**Isopimaric acid**

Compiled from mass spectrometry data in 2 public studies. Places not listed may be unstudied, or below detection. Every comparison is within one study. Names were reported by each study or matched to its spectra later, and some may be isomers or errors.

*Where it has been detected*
cecum (Mus musculus with Escherichia coli) — 1 study
cecum (Mus musculus) — 1 study
fruit (Prunus armeniaca) — 1 study